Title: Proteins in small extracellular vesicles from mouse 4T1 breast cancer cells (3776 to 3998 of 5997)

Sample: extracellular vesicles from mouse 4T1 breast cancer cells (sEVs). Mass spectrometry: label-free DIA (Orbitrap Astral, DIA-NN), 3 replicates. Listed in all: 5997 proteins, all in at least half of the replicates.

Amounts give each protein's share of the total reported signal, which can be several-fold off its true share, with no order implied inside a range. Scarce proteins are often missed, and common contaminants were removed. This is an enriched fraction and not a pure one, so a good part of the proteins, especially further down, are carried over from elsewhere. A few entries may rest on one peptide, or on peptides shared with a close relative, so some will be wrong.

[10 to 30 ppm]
Gene	Protein id	Protein
Acacb	E9Q4Z2	Acetyl-CoA carboxylase 2
Acbd3	Q8BMP6	Golgi resident protein GCP60
Acp5	Q05117	Tartrate-resistant acid phosphatase type 5
Adar	Q99MU3	Double-stranded RNA-specific adenosine deaminase
Agfg2	Q80WC7	Arf-GAP domain and FG repeat-containing protein 2
Akap8	Q9DBR0	A-kinase anchor protein 8
Aldh7a1	Q9DBF1	Alpha-aminoadipic semialdehyde dehydrogenase
Anapc16	Q9CPV2	Anaphase-promoting complex subunit 16
Ano10	Q8BH79	Anoctamin-10
Ap1m2	Q9WVP1	AP-1 complex subunit mu-2
Ap3s1	Q9DCR2	AP-3 complex subunit sigma-1
Arhgef16	Q3U5C8	Rho guanine nucleotide exchange factor 16
Arl13b	Q640N2	ADP-ribosylation factor-like protein 13B
Ascc1	Q9D8Z1	Activating signal cointegrator 1 complex subunit 1
Atf6b	O35451	Cyclic AMP-dependent transcription factor ATF-6 beta
Atp2c1	Q80XR2	Calcium-transporting ATPase type 2C member 1
B4galt4	Q9JJ04	Beta-1,4-galactosyltransferase 4
Bcam	Q9R069	Basal cell adhesion molecule
Camkk2	Q8C078	Calcium/calmodulin-dependent protein kinase kinase 2
Cat	P24270	Catalase
Cavin2	Q63918	Caveolae-associated protein 2
Ccnb1	P24860	G2/mitotic-specific cyclin-B1
Cebpz	P53569	CCAAT/enhancer-binding protein zeta
Chst14	Q80V53	Carbohydrate sulfotransferase 14
Clic5	Q8BXK9	Chloride intracellular channel protein 5
Coro2a	Q8C0P5	Coronin-2A
Crlf2	Q8CII9	Cytokine receptor-like factor 2
Crlf3	Q9Z2L7	Cytokine receptor-like factor 3
Cryab	P23927	Alpha-crystallin B chain
Cwc22	Q8C5N3	Pre-mRNA-splicing factor CWC22 homolog
Cyld	Q80TQ2	Ubiquitin carboxyl-terminal hydrolase CYLD
Cyth3	O08967	Cytohesin-3
Dagla	Q6WQJ1	Diacylglycerol lipase-alpha
Dalrd3	Q6PJN8	DALR anticodon-binding domain-containing protein 3
Dcaf13	Q6PAC3	DDB1- and CUL4-associated factor 13
Dctn5	Q9QZB9	Dynactin subunit 5
Ddx10	Q80Y44	Probable ATP-dependent RNA helicase DDX10
Dennd1b	Q3U1T9	DENN domain-containing protein 1B
Dennd4c	A6H8H2	DENN domain-containing protein 4C
Dglucy	Q8BH86	D-glutamate cyclase, mitochondrial
Dis3l2	Q8CI75	DIS3-like exonuclease 2
Dnph1	Q80VJ3	5-hydroxymethyl-dUMP N-hydrolase
Dock8	Q8C147	Dedicator of cytokinesis protein 8
Dtd1	Q9DD18	D-aminoacyl-tRNA deacylase 1
Ebna1bp2	Q9D903	Probable rRNA-processing protein EBP2
Elp2	Q91WG4	Elongator complex protein 2
Enkd1	Q7TSV9	Enkurin domain-containing protein 1
Ep300	B2RWS6	Histone acetyltransferase p300
Epdr1	Q99M71	Mammalian ependymin-related protein 1
Erlin1	Q91X78	Erlin-1
Etfb	Q9DCW4	Electron transfer flavoprotein subunit beta
Ethe1	Q9DCM0	Persulfide dioxygenase ETHE1, mitochondrial
Eva1a	Q91WM6	Protein eva-1 homolog A
Evi5	P97366	Ecotropic viral integration site 5 protein
Exosc1	Q9DAA6	Exosome complex component CSL4
Fam114a2	Q8VE88	Protein FAM114A2
Fam43a	Q8BUP8	Protein FAM43A
Fam76b	Q80XP8	Protein FAM76B
Fem1b	Q9Z2G0	Protein fem-1 homolog B
Fgfr1	P16092	Fibroblast growth factor receptor 1
Flad1	Q8R123	FAD synthase
Gabarap	Q9DCD6	Gamma-aminobutyric acid receptor-associated protein
Galm	Q8K157	Galactose mutarotase
Gan	Q8CA72	Gigaxonin
Gbf1	Q6DFZ1	Golgi-specific brefeldin A-resistance guanine nucleotide exchange factor 1
Gbp3	Q61107	Guanylate-binding protein 3
Gbp6	A0A0G2JDV3	Guanylate-binding protein 6
Gdpd1	Q9CRY7	Lysophospholipase D GDPD1
Gemin6	Q9CX53	Gem-associated protein 6
Gfm2	Q8R2Q4	Ribosome-releasing factor 2, mitochondrial
Gltp	Q9JL62	Glycolipid transfer protein
Golga5	Q9QYE6	Golgin subfamily A member 5
Gstcd	Q5RL51	Glutathione S-transferase C-terminal domain-containing protein
Hdac7	Q8C2B3	Histone deacetylase 7
Hs1bp3	Q3TC93	HCLS1-binding protein 3
Hspb1	P14602	Heat shock protein beta-1
Htr5b	P31387	5-hydroxytryptamine receptor 5B
Htra2	Q9JIY5	Serine protease HTRA2, mitochondrial
Ifnar2	O35664	Interferon alpha/beta receptor 2
Igfals	P70389	Insulin-like growth factor-binding protein complex acid labile subunit
Ik	Q9Z1M8	Protein Red
Impa2	Q91UZ5	Inositol monophosphatase 2
Ints10	Q8K2A7	Integrator complex subunit 10
Iqsec1	Q8R0S2	IQ motif and SEC7 domain-containing protein 1
Irf2bpl	Q8K3X4	Probable E3 ubiquitin-protein ligase IRF2BPL
Irgq	Q8VIM9	Immunity-related GTPase family Q protein
Irs2	P81122	Insulin receptor substrate 2
Jmjd6	Q9ERI5	Bifunctional arginine demethylase and lysyl-hydroxylase JMJD6
Jpt2	Q6PGH2	Jupiter microtubule associated homolog 2
Kank3	Q9Z1P7	KN motif and ankyrin repeat domain-containing protein 3
Kcnab2	P62482	Voltage-gated potassium channel subunit beta-2
Kdelr3	Q8R1L4	ER lumen protein-retaining receptor 3
Kiaa1549	Q68FD9	UPF0606 protein KIAA1549
Ldlrap1	Q8C142	Low density lipoprotein receptor adapter protein 1
Lgr4	A2ARI4	Leucine-rich repeat-containing G-protein coupled receptor 4
Lpcat1	Q3TFD2	Lysophosphatidylcholine acyltransferase 1
Lrpap1	P55302	Alpha-2-macroglobulin receptor-associated protein
Manba	Q8K2I4	Beta-mannosidase
Map3k7	Q62073	Mitogen-activated protein kinase kinase kinase 7
Marveld3	Q9D956	MARVEL domain-containing protein 3
Med27	Q9DB40	Mediator of RNA polymerase II transcription subunit 27
Med28	Q920D3	Mediator of RNA polymerase II transcription subunit 28
Metrnl	Q8VE43	Meteorin-like protein
Mpo	P11247	Myeloperoxidase
Mrpl4	Q9DCU6	Large ribosomal subunit protein uL4m
Mtg1	Q8R2R6	Mitochondrial ribosome-associated GTPase 1
Mthfsd	Q3URQ7	Methenyltetrahydrofolate synthase domain-containing protein
Mtmr12	Q80TA6	Myotubularin-related protein 12
Mtx2	O88441	Metaxin-2
Mybpc3	O70468	Myosin-binding protein C, cardiac-type
Nckipsd	Q9ESJ4	NCK-interacting protein with SH3 domain
Nemf	Q8CCP0	Ribosome quality control complex subunit NEMF
Nit1	Q8VDK1	Deaminated glutathione amidase
Nmt2	O70311	Glycylpeptide N-tetradecanoyltransferase 2
Nop14	Q8R3N1	Nucleolar protein 14
Nqo2	Q9JI75	Ribosyldihydronicotinamide dehydrogenase [quinone]
Nup58	Q8R332	Nucleoporin p58/p45
Orc1	Q9Z1N2	Origin recognition complex subunit 1
Orc3	Q9JK30	Origin recognition complex subunit 3
Osbpl10	S4R1M9	Oxysterol-binding protein-related protein 10
Pan3	Q640Q5	PAN2-PAN3 deadenylation complex subunit Pan3
Parp14	Q2EMV9	Protein mono-ADP-ribosyltransferase PARP14
Pex5	O09012	Peroxisomal targeting signal 1 receptor
Pigx	Q99LV7	GPI alpha-1,4-mannosyltransferase I, stabilizing subunit
Pik3c3	Q6PF93	Phosphatidylinositol 3-kinase catalytic subunit type 3
Pik3ca	P42337	Phosphatidylinositol 4,5-bisphosphate 3-kinase catalytic subunit alpha isoform
Pklr	P53657	Pyruvate kinase PKLR
Plekhf2	Q91WB4	Pleckstrin homology domain-containing family F member 2
Plin2	P43883	Perilipin-2
Pofut2	Q8VHI3	GDP-fucose protein O-fucosyltransferase 2
Poglut1	Q8BYB9	Protein O-glucosyltransferase 1
Polr2h	Q923G2	DNA-directed RNA polymerases I, II, and III subunit RPABC3
Pop4	Q9CR08	Ribonuclease P protein subunit p29
Ppfia2	Q8BSS9	Liprin-alpha-2
Ppp4r2	Q0VGB7	Serine/threonine-protein phosphatase 4 regulatory subunit 2
Ppt1	O88531	Palmitoyl-protein thioesterase 1
Ptpn22	P29352	Tyrosine-protein phosphatase non-receptor type 22
Ptpn3	A2ALK8	Tyrosine-protein phosphatase non-receptor type 3
Pus1	Q9WU56	Pseudouridylate synthase 1 homolog
Pycr3	Q9DCC4	Pyrroline-5-carboxylate reductase 3
Q91V76	Q91V76	Ester hydrolase C11orf54 homolog
Qki	Q9QYS9	KH domain-containing RNA-binding protein QKI
Rab28	Q99KL7	Ras-related protein Rab-28
Rab6b	P61294	Ras-related protein Rab-6B
Rapgef2	Q8CHG7	Rap guanine nucleotide exchange factor 2
Rassf1	Q99MK9	Ras association domain-containing protein 1
Rdh13	Q8CEE7	Retinol dehydrogenase 13
Relch	Q148V7	RAB11-binding protein RELCH
Rida	P52760	2-iminobutanoate/2-iminopropanoate deaminase
Rif1	Q6PR54	Telomere-associated protein RIF1
Rpap1	Q80TE0	RNA polymerase II-associated protein 1
Rps6ka4	Q9Z2B9	Ribosomal protein S6 kinase alpha-4
Rsl24d1	Q99L28	Probable ribosome biogenesis protein RLP24
S1pr2	P52592	Sphingosine 1-phosphate receptor 2
Senp7	Q8BUH8	Sentrin-specific protease 7
Sh3d19	Q91X43	SH3 domain-containing protein 19
Shb	Q6PD21	SH2 domain-containing adapter protein B
Slc22a4	Q9Z306	Solute carrier family 22 member 4
Slc25a10	Q9QZD8	Mitochondrial dicarboxylate carrier
Slc30a4	O35149	Probable proton-coupled zinc antiporter SLC30A4
Slc33a1	Q99J27	Acetyl-coenzyme A transporter 1
Slc46a1	Q6PEM8	Proton-coupled folate transporter
Slc52a2	Q9D8F3	Solute carrier family 52, riboflavin transporter, member 2
Slfn9	B1ARD6	Schlafen family member 9
Spry4	Q9WTP2	Protein sprouty homolog 4
Ssu72	Q9CY97	RNA polymerase II subunit A C-terminal domain phosphatase SSU72
Stag2	O35638	Cohesin subunit SA-2
Stau2	Q8CJ67	Double-stranded RNA-binding protein Staufen homolog 2
Svep1	A2AVA0	Sushi, von Willebrand factor type A, EGF and pentraxin domain-containing protein 1
Syt7	Q9R0N7	Synaptotagmin-7
Tacc3	Q9JJ11	Transforming acidic coiled-coil-containing protein 3
Taf5	Q8C092	Transcription initiation factor TFIID subunit 5
Tbc1d24	Q3UUG6	TBC1 domain family member 24
Tbc1d9b	Q5SVR0	TBC1 domain family member 9B
Tdrd3	Q91W18	Tudor domain-containing protein 3
Tex264	E9Q137	Testis-expressed protein 264 homolog
Tex30	Q3TUU5	Testis-expressed protein 30
Thsd4	Q3UTY6	Thrombospondin type-1 domain-containing protein 4
Timm9	Q9WV98	Mitochondrial import inner membrane translocase subunit Tim9
Tjap1	Q9DCD5	Tight junction-associated protein 1
Tlr6	Q9EPW9	Toll-like receptor 6
Tmco1	Q921L3	Calcium load-activated calcium channel
Tmx4	Q8C0L0	Thioredoxin-related transmembrane protein 4
Tnfaip1	O70479	BTB/POZ domain-containing adapter for CUL3-mediated RhoA degradation protein 2
Tnk2	O54967	Activated CDC42 kinase 1
Toe1	Q9D2E2	Target of EGR1 protein 1
Tp53rkb	Q99PW4	EKC/KEOPS complex subunit Tp53rkb
Tpcn1	Q9EQJ0	Two pore calcium channel protein 1
Tpmt	O55060	Thiopurine S-methyltransferase
Tpst2	O88856	Protein-tyrosine sulfotransferase 2
Tra2b	P62996	Transformer-2 protein homolog beta
Trappc1	Q5NCF2	Trafficking protein particle complex subunit 1
Trappc12	Q8K2L8	Trafficking protein particle complex subunit 12
Trappc6a	Q78XR0	Trafficking protein particle complex subunit 6A
Trim56	Q80VI1	E3 ubiquitin-protein ligase TRIM56
Trir	Q9D735	Telomerase RNA component interacting RNase
Trmt6	Q8CE96	tRNA (adenine(58)-N(1))-methyltransferase non-catalytic subunit TRM6
Tsnax	Q9QZE7	Translin-associated protein X
Tubb3	Q9ERD7	Tubulin beta-3 chain
Tulp3	O88413	Tubby-related protein 3
Ube2r2	Q6ZWZ2	Ubiquitin-conjugating enzyme E2 R2
Ube3b	Q9ES34	Ubiquitin-protein ligase E3B
Ubtf	P25976	Nucleolar transcription factor 1
Ugcg	O88693	Ceramide glucosyltransferase
Urah	Q9CRB3	5-hydroxyisourate hydrolase
Usp12	Q9D9M2	Ubiquitin carboxyl-terminal hydrolase 12
Usp3	Q91W36	Ubiquitin carboxyl-terminal hydrolase 3
Usp48	Q3V0C5	Ubiquitin carboxyl-terminal hydrolase 48
Vamp4	O70480	Vesicle-associated membrane protein 4
Vps26c	O35075	Vacuolar protein sorting-associated protein 26C
Vps9d1	Q8C190	VPS9 domain-containing protein 1
Vwa2	Q70UZ7	von Willebrand factor A domain-containing protein 2
Wdfy3	Q6VNB8	WD repeat and FYVE domain-containing protein 3
Wdr44	Q6NVE8	WD repeat-containing protein 44
Xab2	Q9DCD2	Pre-mRNA-splicing factor SYF1
Xpr1	Q9Z0U0	Solute carrier family 53 member 1
Yif1b	Q9CX30	Protein YIF1B
Yme1l1	O88967	ATP-dependent zinc metalloprotease YME1L1
Ythdc1	E9Q5K9	YTH domain-containing protein 1
Zfp36l2	P23949	mRNA decay activator protein ZFP36L2
Zfyve19	Q9DAZ9	Abscission/NoCut checkpoint regulator
Znf148	Q61624	Zinc finger protein 148
Znf800	Q0VEE6	Zinc finger protein 800